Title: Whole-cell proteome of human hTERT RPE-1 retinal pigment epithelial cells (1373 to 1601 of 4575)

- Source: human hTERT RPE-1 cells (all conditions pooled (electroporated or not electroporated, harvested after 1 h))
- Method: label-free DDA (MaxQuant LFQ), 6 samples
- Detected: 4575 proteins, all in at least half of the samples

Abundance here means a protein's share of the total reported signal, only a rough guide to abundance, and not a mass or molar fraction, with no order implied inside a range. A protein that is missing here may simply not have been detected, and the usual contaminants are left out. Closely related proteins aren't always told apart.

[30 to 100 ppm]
gene	name
ABCF2	ATP-binding cassette sub-family F member 2
ACTR1B	Beta-centractin
ADAM9	Disintegrin and metalloproteinase domain-containing protein 9
ADRM1	Proteasomal ubiquitin receptor ADRM1
AIMP1	Aminoacyl tRNA synthase complex-interacting multifunctional protein 1
AIP	AH receptor-interacting protein
AKAP8	A-kinase anchor protein 8
ANTXR2	Anthrax toxin receptor 2
ANXA3	Annexin A3
AP1M1	AP-1 complex subunit mu-1
APPL1	DCC-interacting protein 13-alpha
ARMT1	Damage-control phosphatase ARMT1
ATP5MJ	ATP synthase F(0) complex subunit j, mitochondrial
ATP6V1E1	V-type proton ATPase subunit E 1
ATP6V1F	V-type proton ATPase subunit F
ATP6V1G1	V-type proton ATPase subunit G 1
BAG2	BAG family molecular chaperone regulator 2
BAG3	BAG family molecular chaperone regulator 3
BCLAF1	Bcl-2-associated transcription factor 1
BID	BH3-interacting domain death agonist
BLVRA	Biliverdin reductase A
BNIP1	Vesicle transport protein SEC20
BRIX1	Ribosome biogenesis protein BRX1 homolog
CAMK2D	Calcium/calmodulin-dependent protein kinase type II subunit delta
CBX1	Chromobox protein homolog 1
CCDC47	PAT complex subunit CCDC47
CD99	CD99 antigen
CDH2	Cadherin-2
CDKN2A	Cyclin-dependent kinase inhibitor 2A
CHMP7	Charged multivesicular body protein 7
CHUK	Inhibitor of nuclear factor kappa-B kinase subunit alpha
CIAO2B	Cytosolic iron-sulfur assembly component 2B
CLNS1A	Methylosome subunit pICln
COPS6	COP9 signalosome complex subunit 6
CORO1B	Coronin-1B
CPOX	Oxygen-dependent coproporphyrinogen-III oxidase, mitochondrial
CRK	Adapter molecule crk
CSNK1A1/CSNK1A1L	Casein kinase I isoform alpha
CTBP2	C-terminal-binding protein 2
CYP51A1	Lanosterol 14-alpha demethylase
CZIB	CXXC motif containing zinc binding protein
DBNL	Drebrin-like protein
DCXR	L-xylulose reductase
DDX19A/DDX19B	ATP-dependent RNA helicase DDX19A
DDX47	Probable ATP-dependent RNA helicase DDX47
DECR1	2,4-dienoyl-CoA reductase [(3E)-enoyl-CoA-producing], mitochondrial
DHPS	Deoxyhypusine synthase
DIAPH1	Protein diaphanous homolog 1
DKC1	H/ACA ribonucleoprotein complex subunit DKC1
DNAJB1	DnaJ homolog subfamily B member 1
DNAJC7	DnaJ homolog subfamily C member 7
DR1	Protein Dr1
DYNC1LI2	Cytoplasmic dynein 1 light intermediate chain 2
ECHDC1	Ethylmalonyl-CoA decarboxylase
EEA1	Early endosome antigen 1
EIF2A	Eukaryotic translation initiation factor 2A
EMC1	ER membrane protein complex subunit 1
EMD	Emerin
ENY2	Transcription and mRNA export factor ENY2
ERGIC1	Endoplasmic reticulum-Golgi intermediate compartment protein 1
EXOC2	Exocyst complex component 2
EXOC4	Exocyst complex component 4
F3	Tissue factor
FADS2	Acyl-CoA 6-desaturase
FAM3C	Protein FAM3C
FAM50A	Protein FAM50A
FBLIM1	Filamin-binding LIM protein 1
FKBP8	Peptidyl-prolyl cis-trans isomerase FKBP8
FUBP3	Far upstream element-binding protein 3
GAR1	H/ACA ribonucleoprotein complex subunit 1
GATD3	Glutamine amidotransferase-like class 1 domain-containing protein 3, mitochondrial
GBA1	Lysosomal acid glucosylceramidase
GFM1	Elongation factor G, mitochondrial
GIT1	ARF GTPase-activating protein GIT1
GLG1	Golgi apparatus protein 1
GORASP2	Golgi reassembly-stacking protein 2
GPS1	COP9 signalosome complex subunit 1
GPX8	Probable glutathione peroxidase 8
GRSF1	G-rich sequence factor 1
GSN	Gelsolin
GYG1	Glycogenin-1
H1-10	Histone H1.10
HEATR1	HEAT repeat-containing protein 1
HGS	Hepatocyte growth factor-regulated tyrosine kinase substrate
HLA-C	HLA class I histocompatibility antigen, C alpha chain
HRAS	GTPase HRas
HSD17B4	Peroxisomal multifunctional enzyme type 2
IAH1	Isoamyl acetate-hydrolyzing esterase 1 homolog
IARS2	Isoleucine--tRNA ligase, mitochondrial
IFI16	Gamma-interferon-inducible protein 16
ITPA	Inosine triphosphate pyrophosphatase
KLC2	Kinesin light chain 2
LANCL1	Glutathione S-transferase LANCL1
LBR	Delta(14)-sterol reductase LBR
LRWD1	Leucine-rich repeat and WD repeat-containing protein 1
LUC7L2/FMC1	Putative RNA-binding protein Luc7-like 2
LYPLA1	Acyl-protein thioesterase 1
MACF1	Microtubule actin crosslinking factor 1
MBOAT7	Membrane-bound acylglycerophosphatidylinositol O-acyltransferase MBOAT7
MCTS1/MCTS2	Malignant T-cell-amplified sequence 1
MEAK7	MTOR-associated protein MEAK7
MESD	LRP chaperone MESD
MICOS10	MICOS complex subunit MIC10
MLEC	Malectin
MORF4L2	Mortality factor 4-like protein 2
MPHOSPH8	M-phase phosphoprotein 8
MRPL11	Large ribosomal subunit protein uL11m
MRPL4	Large ribosomal subunit protein uL4m
MRPS28	Small ribosomal subunit protein bS1m
MRPS7	Small ribosomal subunit protein uS7m
MTCH2	Mitochondrial carrier homolog 2
MYCBP	c-Myc-binding protein
MYG1	MYG1 exonuclease
MYO6	Unconventional myosin-VI
NAA15	N-alpha-acetyltransferase 15, NatA auxiliary subunit
NAPA	Alpha-soluble NSF attachment protein
NDUFA4	Cytochrome c oxidase subunit NDUFA4
NDUFB11	NADH dehydrogenase [ubiquinone] 1 beta subcomplex subunit 11, mitochondrial
NDUFS2	NADH dehydrogenase [ubiquinone] iron-sulfur protein 2, mitochondrial
NDUFS4	NADH dehydrogenase [ubiquinone] iron-sulfur protein 4, mitochondrial
NNT	NAD(P) transhydrogenase, mitochondrial
NOTCH2	Neurogenic locus notch homolog protein 2
NT5C2	Cytosolic purine 5'-nucleotidase
NUCB1	Nucleobindin-1
NUP54	Nucleoporin p54
OXCT1	Succinyl-CoA:3-ketoacid coenzyme A transferase 1, mitochondrial
PACSIN2	Protein kinase C and casein kinase substrate in neurons protein 2
PAFAH1B1	Platelet-activating factor acetylhydrolase IB subunit beta
PAIP2	Polyadenylate-binding protein-interacting protein 2
PAWR	PRKC apoptosis WT1 regulator protein
PBK	Lymphokine-activated killer T-cell-originated protein kinase
PDCD11	Protein RRP5 homolog
PDHB	Pyruvate dehydrogenase E1 component subunit beta, mitochondrial
PDLIM4	PDZ and LIM domain protein 4
PES1	Pescadillo homolog
PGLS	6-phosphogluconolactonase
PGRMC2	Membrane-associated progesterone receptor component 2
PHPT1	14 kDa phosphohistidine phosphatase
PIN4	Peptidyl-prolyl cis-trans isomerase NIMA-interacting 4
PNPO	Pyridoxine-5'-phosphate oxidase
POFUT1	GDP-fucose protein O-fucosyltransferase 1
POLA1	DNA polymerase alpha catalytic subunit
PPM1F	Protein phosphatase 1F
PPP1R12A	Protein phosphatase 1 regulatory subunit 12A
PPP1R18	Phostensin
PREP	Prolyl endopeptidase
PRIM2	DNA primase large subunit
PRKACA	cAMP-dependent protein kinase catalytic subunit alpha
PRKRA	Interferon-inducible double-stranded RNA-dependent protein kinase activator A
PRPF3	U4/U6 small nuclear ribonucleoprotein Prp3
PRPF6	Pre-mRNA-processing factor 6
PSMB8	Proteasome subunit beta type-8
PSMD9	26S proteasome non-ATPase regulatory subunit 9
PSMF1	Proteasome inhibitor PI31 subunit
PTCD1	Pentatricopeptide repeat-containing protein 1, mitochondrial
PUM3	Pumilio homolog 3
PVR	Poliovirus receptor
RAB13	Ras-related protein Rab-13
RAB32	Ras-related protein Rab-32
RAB3B	Ras-related protein Rab-3B
RAD23A	UV excision repair protein RAD23 homolog A
RAD50	DNA repair protein RAD50
RBBP6	E3 ubiquitin-protein ligase RBBP6
RCC1	Regulator of chromosome condensation
RFC3	Replication factor C subunit 3
RHEB	GTP-binding protein Rheb
RNASEH2C	Ribonuclease H2 subunit C
SAMM50	Sorting and assembly machinery component 50 homolog
SAR1B	Small COPII coat GTPase SAR1B
SBDS	Ribosome maturation protein SBDS
SCCPDH	Saccharopine dehydrogenase-like oxidoreductase
SCRIB	Protein scribble homolog
SDF4	45 kDa calcium-binding protein
SEC23B	Protein transport protein Sec23B
SEC24C	Protein transport protein Sec24C
SEPTIN10	Septin-10
SF3A2	Splicing factor 3A subunit 2
SF3B6	Splicing factor 3B subunit 6
SGTA	Small glutamine-rich tetratricopeptide repeat-containing protein alpha
SH3GLB1	Endophilin-B1
SKIC2	Superkiller complex protein 2
SLC16A1	Monocarboxylate transporter 1
SLC25A1	Tricarboxylate transport protein, mitochondrial
SLC25A4	ADP/ATP translocase 1
SLC29A1	Equilibrative nucleoside transporter 1
SLC33A1	Acetyl-coenzyme A transporter 1
SMARCC1	SWI/SNF complex subunit SMARCC1
SNRNP40	U5 small nuclear ribonucleoprotein 40 kDa protein
SNRNP70	U1 small nuclear ribonucleoprotein 70 kDa
SNRPC	U1 small nuclear ribonucleoprotein C
SNRPF	Small nuclear ribonucleoprotein F
SNW1	SNW domain-containing protein 1
SNX6	Sorting nexin-6
SOD2	Superoxide dismutase [Mn], mitochondrial
SPATS2L	SPATS2-like protein
SRRM2	Serine/arginine repetitive matrix protein 2
SRSF11	Serine/arginine-rich splicing factor 11
STAM2	Signal transducing adapter molecule 2
STAT1	Signal transducer and activator of transcription 1-alpha/beta
SUCLG1	Succinate--CoA ligase [ADP/GDP-forming] subunit alpha, mitochondrial
SUN2	SUN domain-containing protein 2
TAX1BP3	Tax1-binding protein 3
TCEA1	Transcription elongation factor A protein 1
THBS1	Thrombospondin-1
TMX3	Protein disulfide-isomerase TMX3
TNFAIP8	Tumor necrosis factor alpha-induced protein 8
TNPO2	Transportin-2
TOLLIP	Toll-interacting protein
TRA2B	Transformer-2 protein homolog beta
TUBG1/TUBG2	Tubulin gamma-1 chain
TXN2	Thioredoxin, mitochondrial
TYMS	Thymidylate synthase
U2SURP	U2 snRNP-associated SURP motif-containing protein
UBTF	Nucleolar transcription factor 1
UBXN1	UBX domain-containing protein 1
UCK2	Uridine-cytidine kinase 2
UMPS	Uridine 5'-monophosphate synthase
UQCR10	Cytochrome b-c1 complex subunit 9
UQCRQ	Cytochrome b-c1 complex subunit 8
VAC14	Protein VAC14 homolog
VMA21	Vacuolar ATPase assembly integral membrane protein VMA21
VPS4B	Vacuolar protein sorting-associated protein 4B
VRK2	Serine/threonine-protein kinase VRK2
WASHC4	WASH complex subunit 4
YBX3	Y-box-binding protein 3
YIPF5	Protein YIPF5
YTHDF2	YTH domain-containing family protein 2
ZNF207	BUB3-interacting and GLEBS motif-containing protein ZNF207
ZWILCH	Protein zwilch homolog